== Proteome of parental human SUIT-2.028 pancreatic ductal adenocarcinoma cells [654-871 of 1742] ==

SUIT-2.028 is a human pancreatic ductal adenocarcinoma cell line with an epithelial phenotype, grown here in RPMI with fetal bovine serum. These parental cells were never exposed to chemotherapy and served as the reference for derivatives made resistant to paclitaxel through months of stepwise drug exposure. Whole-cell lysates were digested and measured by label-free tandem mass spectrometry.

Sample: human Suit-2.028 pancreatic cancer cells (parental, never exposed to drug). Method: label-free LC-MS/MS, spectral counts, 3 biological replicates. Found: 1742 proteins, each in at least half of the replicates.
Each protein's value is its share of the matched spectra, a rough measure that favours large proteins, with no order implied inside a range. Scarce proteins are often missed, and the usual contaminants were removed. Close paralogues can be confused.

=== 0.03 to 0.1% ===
Alcohol dehydrogenase class-3 (ADH5) [P11766]; Proteasomal ubiquitin receptor ADRM1 (ADRM1) [Q16186]; Adenylosuccinate synthetase isozyme 2 (ADSS2) [P30520]; GTP:AMP phosphotransferase AK3, mitochondrial (AK3) [Q9UIJ7]; CD166 antigen (ALCAM) [Q13740]; AP-2 complex subunit alpha-2 (AP2A2) [O94973]; Coatomer subunit delta (ARCN1) [P48444]; Rho GTPase-activating protein 26 (ARHGAP26) [Q9UNA1]; Sodium/potassium-transporting ATPase subunit beta-3 (ATP1B3) [P54709]; ATP synthase F(1) complex subunit gamma, mitochondrial (ATP5F1C) [P36542]; V-type proton ATPase catalytic subunit A (ATP6V1A) [P38606]; BAR/IMD domain-containing adapter protein 2-like 1 (BAIAP2L1) [Q9UHR4]; Calumenin (CALU) [O43852]; Calpain small subunit 1 (CAPNS1) [P04632]; Cysteine--tRNA ligase, cytoplasmic (CARS1) [P49589]; Catalase (CAT) [P04040]; PAT complex subunit CCDC47 (CCDC47) [Q96A33]; Serine/threonine-protein kinase MRCK alpha (CDC42BPA) [Q5VT25]; CDGSH iron-sulfur domain-containing protein 2 (CISD2) [Q8N5K1]; CAP-Gly domain-containing linker protein 1 (CLIP1) [P30622]; Clustered mitochondria protein homolog (CLUH) [O75153].
Protein canopy homolog 2 (CNPY2) [Q9Y2B0]; Coatomer subunit epsilon (COPE) [O14579]; COP9 signalosome complex subunit 4 (COPS4) [Q9BT78]; Citrate synthase, mitochondrial (CS) [O75390]; Casein kinase II subunit alpha' (CSNK2A2) [P19784]; Cystatin-B (CSTB) [P04080]; Cytochrome c (CYCS) [P99999]; m7GpppX diphosphatase (DCPS) [Q96C86]; ATP-dependent RNA helicase DDX1 (DDX1) [Q92499]; Probable ATP-dependent RNA helicase DDX17 (DDX17) [Q92841]; Probable ATP-dependent RNA helicase DDX47 (DDX47) [Q9H0S4]; 7-dehydrocholesterol reductase (DHCR7) [Q9UBM7]; Exosome complex exonuclease RRP44 (DIS3) [Q9Y2L1]; H/ACA ribonucleoprotein complex subunit DKC1 (DKC1) [O60832]; DnaJ homolog subfamily C member 13 (DNAJC13) [O75165]; DNA (cytosine-5)-methyltransferase 1 (DNMT1) [P26358]; Deoxyuridine 5'-triphosphate nucleotidohydrolase, mitochondrial (DUT) [P33316]; Epidermal growth factor receptor (EGFR) [P00533]; Interferon-induced, double-stranded RNA-activated protein kinase (EIF2AK2) [P19525]; Eukaryotic translation initiation factor 3 subunit G (EIF3G) [O75821]; Eukaryotic translation initiation factor 3 subunit I (EIF3I) [Q13347].
Eukaryotic translation initiation factor 3 subunit M (EIF3M) [Q7L2H7]; ELAV-like protein 1 (ELAVL1) [Q15717]; Band 4.1-like protein 1 (EPB41L1) [Q9H4G0]; Erlin-2 (ERLIN2) [O94905]; Endoplasmic reticulum resident protein 44 (ERP44) [Q9BS26]; Protein FAM3C (FAM3C) [Q92520]; Phenylalanine--tRNA ligase beta subunit (FARSB) [Q9NSD9]; Four and a half LIM domains protein 2 (FHL2) [Q14192]; pre-rRNA 2'-O-ribose RNA methyltransferase FTSJ3 (FTSJ3) [Q8IY81]; Ras GTPase-activating protein-binding protein 2 (G3BP2) [Q9UN86]; Golgi-specific brefeldin A-resistance guanine nucleotide exchange factor 1 (GBF1) [Q92538]; Rab GDP dissociation inhibitor alpha (GDI1) [P31150]; Beta-galactosidase (GLB1) [P16278]; Glycerol-3-phosphate dehydrogenase, mitochondrial (GPD2) [P43304]; Alanine aminotransferase 2 (GPT2) [Q8TD30]; Glyoxylate reductase/hydroxypyruvate reductase (GRHPR) [Q9UBQ7]; Gelsolin (GSN) [P06396]; Trifunctional enzyme subunit beta, mitochondrial (HADHB) [P55084]; Histone deacetylase 1 (HDAC1) [Q13547]; Hepatoma-derived growth factor-related protein 2 (HDGFL2) [Q7Z4V5]; HLA class I histocompatibility antigen, A alpha chain (HLA-A) [P04439].
High mobility group protein B2 (HMGB2) [P26583]; Heterochromatin protein 1-binding protein 3 (HP1BP3) [Q5SSJ5]; Very-long-chain 3-oxoacyl-CoA reductase (HSD17B12) [Q53GQ0]; 10 kDa heat shock protein, mitochondrial (HSPE1) [P61604]; Isocitrate dehydrogenase [NADP] cytoplasmic (IDH1) [O75874]; Jupiter microtubule associated homolog 1 (JPT1) [Q9UK76]; Lamin-B2 (LMNB2) [Q03252]; Lipoma-preferred partner (LPP) [Q93052]; Protein mago nashi homolog (MAGOH/MAGOHB) [P61326]; S-adenosylmethionine synthase isoform type-2 (MAT2A) [P31153]; Methionine adenosyltransferase 2 subunit beta (MAT2B) [Q9NZL9]; Methylcrotonoyl-CoA carboxylase beta chain, mitochondrial (MCCC2) [Q9HCC0]; DNA replication licensing factor MCM5 (MCM5) [P33992]; DNA replication licensing factor MCM6 (MCM6) [Q14566]; Malignant T-cell-amplified sequence 1 (MCTS1) [Q9ULC4]; Protein MGARP (MGARP) [Q8TDB4]; Malectin (MLEC) [Q14165]; Mitochondrial carrier homolog 2 (MTCH2) [Q9Y6C9]; Monofunctional C1-tetrahydrofolate synthase, mitochondrial (MTHFD1L) [Q6UB35]; MYG1 exonuclease (MYG1) [Q9HB07]; Myosin regulatory light chain 12B (MYL12B/MYL12A) [O14950].
NAD(P)H-hydrate epimerase (NAXE) [Q8NCW5]; NADH dehydrogenase [ubiquinone] flavoprotein 1, mitochondrial (NDUFV1) [P49821]; NADH dehydrogenase [ubiquinone] flavoprotein 2, mitochondrial (NDUFV2) [P19404]; BOS complex subunit NOMO3 (NOMO3/NOMO2) [P69849]; ADP-sugar pyrophosphatase (NUDT5) [Q9UKK9]; Nuclear pore complex protein Nup155 (NUP155) [O75694]; Nuclear pore complex protein Nup98-Nup96 (NUP98) [P52948]; Polyadenylate-binding protein 2 (PABPN1) [Q86U42]; Bifunctional 3'-phosphoadenosine 5'-phosphosulfate synthase 2 (PAPSS2) [O95340]; Alpha-parvin (PARVA) [Q9NVD7]; PRKC apoptosis WT1 regulator protein (PAWR) [Q96IZ0]; Pyruvate dehydrogenase E1 component subunit alpha, somatic form, mitochondrial (PDHA1) [P08559]; Proline-, glutamic acid- and leucine-rich protein 1 (PELP1) [Q8IZL8]; Prefoldin subunit 2 (PFDN2) [Q9UHV9]; 6-phosphogluconolactonase (PGLS) [O95336]; Polyribonucleotide nucleotidyltransferase 1, mitochondrial (PNPT1) [Q8TCS8]; Polymerase delta-interacting protein 3 (POLDIP3) [Q9BY77]; DNA-directed RNA polymerase II subunit RPB1 (POLR2A) [P24928]; Ribonucleases P/MRP protein subunit POP1 (POP1) [Q99575]; Peroxiredoxin-2 (PRDX2) [P32119]; Prolyl endopeptidase (PREP) [P48147].
Protein arginine N-methyltransferase 5 (PRMT5) [O14744]; Pre-mRNA-processing factor 6 (PRPF6) [O94906]; Ribose-phosphate pyrophosphokinase 2 (PRPS2) [P11908]; Proteasome subunit alpha type-2 (PSMA2) [P25787]; Proteasome subunit alpha type-4 (PSMA4) [P25789]; Proteasome subunit beta type-1 (PSMB1) [P20618]; Proteasome subunit beta type-3 (PSMB3) [P49720]; 26S proteasome regulatory subunit 6B (PSMC4) [P43686]; Proteasome activator complex subunit 3 (PSME3) [P61289]; Pseudouridylate synthase 7 homolog (PUS7) [Q96PZ0]; Paxillin (PXN) [P49023]; Partner of Y14 and mago (PYM1) [Q9BRP8]; Ras-related protein Rab-10 (RAB10) [P61026]; Ras-related protein Rab-11B (RAB11B) [Q15907]; Ras-related protein Rab-6A (RAB6A) [P20340]; GTP-binding nuclear protein Ran (RAN) [P62826]; Regulator of chromosome condensation (RCC1) [P18754]; Reticulocalbin-1 (RCN1) [Q15293]; Protein RER1 (RER1) [O15258]; Rho-related GTP-binding protein RhoC (RHOC) [P08134]; Large ribosomal subunit protein uL1 (RPL10A) [P62906].
Large ribosomal subunit protein eL13 (RPL13) [P26373]; Large ribosomal subunit protein eL14 (RPL14) [P50914]; Large ribosomal subunit protein eL18 (RPL18) [Q07020]; Large ribosomal subunit protein uL14 (RPL23) [P62829]; Small ribosomal subunit protein eS12 (RPS12) [P25398]; Small ribosomal subunit protein uS15 (RPS13) [P62277]; Small ribosomal subunit protein uS11 (RPS14) [P62263]; Small ribosomal subunit protein uS8 (RPS15A) [P62244]; Small ribosomal subunit protein uS13 (RPS18) [P62269]; Small ribosomal subunit protein uS10 (RPS20) [P60866]; Small ribosomal subunit protein eS27 (RPS27) [P42677]; Ribonucleoside-diphosphate reductase large subunit (RRM1) [P23921]; U3 small nucleolar RNA-interacting protein 2 (RRP9) [O43818]; SUMO-activating enzyme subunit 1 (SAE1) [Q9UBE0]; U4/U6.U5 tri-snRNP-associated protein 1 (SART1) [O43290]; Sterol carrier protein 2 (SCP2) [P22307]; Protein transport protein Sec23A (SEC23A) [Q15436]; Mitochondrial adenyl nucleotide antiporter SLC25A24 (SLC25A24) [Q6NUK1]; Small acidic protein (SMAP) [O00193]; U1 small nuclear ribonucleoprotein A (SNRPA) [P09012]; Small nuclear ribonucleoprotein Sm D1 (SNRPD1) [P62314].
Small nuclear ribonucleoprotein Sm D2 (SNRPD2) [P62316]; Spermidine synthase (SRM) [P19623]; Signal recognition particle receptor subunit alpha (SRPRA) [P08240]; Serine/arginine-rich splicing factor 3 (SRSF3) [P84103]; Single-stranded DNA-binding protein, mitochondrial (SSBP1) [Q04837]; Transducin beta-like protein 3 (TBL3) [Q12788]; Treacle protein (TCOF1) [Q13428]; Protein TFG (TFG) [Q92734]; Thyroid hormone receptor-associated protein 3 (THRAP3) [Q9Y2W1]; Transmembrane emp24 domain-containing protein 10 (TMED10) [P49755]; Torsin-1A-interacting protein 1 (TOR1AIP1) [Q5JTV8]; Cellular tumor antigen p53 (TP53) [P04637]; Tripeptidyl-peptidase 2 (TPP2) [P29144]; E3 ubiquitin/ISG15 ligase TRIM25 (TRIM25) [Q14258]; E3 ubiquitin-protein ligase TRIP12 (TRIP12) [Q14669]; Tetratricopeptide repeat protein 1 (TTC1) [Q99614]; Tubulin beta-6 chain (TUBB6) [Q9BUF5]; Tubulin beta-8 chain (TUBB8) [Q3ZCM7]; Thioredoxin (TXN) [P10599]; Thioredoxin-like protein 1 (TXNL1) [O43396]; SUMO-activating enzyme subunit 2 (UBA2) [Q9UBT2].
Ubiquitin-like modifier-activating enzyme 6 (UBA6) [A0AVT1]; Ubiquitin-conjugating enzyme E2 N (UBE2N) [P61088]; Exportin-7 (XPO7) [Q9UIA9]; Exportin-T (XPOT) [O43592]; 5'-3' exoribonuclease 2 (XRN2) [Q9H0D6]; Transcriptional coactivator YAP1 (YAP1) [P46937]; 14-3-3 protein gamma (YWHAG) [P61981].

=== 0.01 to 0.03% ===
Alkyldihydroxyacetonephosphate synthase, peroxisomal (AGPS) [O00116]; Mitochondrial 10-formyltetrahydrofolate dehydrogenase (ALDH1L2) [Q3SY69]; 4-trimethylaminobutyraldehyde dehydrogenase (ALDH9A1) [P49189]; Actin-related protein 2/3 complex subunit 5 (ARPC5) [O15511]; Bcl-2-associated transcription factor 1 (BCLAF1) [Q9NYF8]; F-actin-capping protein subunit alpha-2 (CAPZA2) [P47755]; Caveolin-1 (CAV1) [Q03135]; Copine-3 (CPNE3) [O75131]; Cleavage and polyadenylation specificity factor subunit 1 (CPSF1) [Q10570].
Catenin alpha-1 (CTNNA1) [P35221]; NADH-cytochrome b5 reductase 3 (CYB5R3) [P00387]; Probable ATP-dependent RNA helicase DDX23 (DDX23) [Q9BUQ8]; Protein diaphanous homolog 1 (DIAPH1) [O60610]; EF-hand domain-containing protein D2 (EFHD2) [Q96C19]; Zinc phosphodiesterase ELAC protein 2 (ELAC2) [Q9BQ52]; Fatty acid-binding protein 5 (FABP5) [Q01469]; Protein FAM162A (FAM162A) [Q96A26]; Elongation factor G, mitochondrial (GFM1) [Q96RP9].
GrpE protein homolog 1, mitochondrial (GRPEL1) [Q9HAV7]; Histone H2A.Z (H2AZ1/H2AZ2) [P0C0S5]; Histone acetyltransferase type B catalytic subunit (HAT1) [O14929]; Haloacid dehalogenase-like hydrolase domain-containing 5 (HDHD5) [Q9BXW7]; Dual specificity mitogen-activated protein kinase kinase 2 (MAP2K2) [P36507]; Mitochondrial antiviral-signaling protein (MAVS) [Q7Z434]; Small ribosomal subunit protein mS27 (MRPS27) [Q92552]; Unconventional myosin-XVIIIa (MYO18A) [Q92614]; Protein NDRG3 (NDRG3) [Q9UGV2].
Nuclear pore complex protein Nup85 (NUP85) [Q9BW27]; Nuclear pore complex protein Nup88 (NUP88) [Q99567]; Plakophilin-1 (PKP1) [Q13835]; Amidophosphoribosyltransferase (PPAT) [Q06203]; Serine/threonine-protein phosphatase 2A catalytic subunit alpha isoform (PPP2CA) [P67775]; RNA-binding protein 14 (RBM14) [Q96PK6]; RNA-binding protein 8A (RBM8A) [Q9Y5S9]; Small ribosomal subunit protein uS12 (RPS23) [P62266]; Structural maintenance of chromosomes flexible hinge domain-containing protein 1 (SMCHD1) [A6NHR9].
Signal recognition particle 14 kDa protein (SRP14) [P37108]; Signal recognition particle subunit SRP68 (SRP68) [Q9UHB9]; Mitochondrial import inner membrane translocase subunit TIM44 (TIMM44) [O43615]; Translationally-controlled tumor protein (TPT1) [P13693]; Uridine 5'-monophosphate synthase (UMPS) [P11172]; Synaptic vesicle membrane protein VAT-1 homolog (VAT1) [Q99536]; Vacuolar protein sorting-associated protein 26A (VPS26A) [O75436].